Title: SCO6482 – SRPBCC family protein, Streptomyces coelicolor

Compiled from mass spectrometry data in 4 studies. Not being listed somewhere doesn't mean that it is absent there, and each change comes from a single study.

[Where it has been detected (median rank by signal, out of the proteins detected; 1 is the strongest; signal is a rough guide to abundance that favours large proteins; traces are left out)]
cultured cells [rank 170 of 1900 (4 studies, 74 to 420)]

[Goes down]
Streptomyces coelicolor colonies grown on SFM agar | strain 2H1I vs wild type | 2.5× (n=3)
Streptomyces coelicolor colonies grown on SFM agar | strain 9H1A vs wild type | 2.9× (n=3)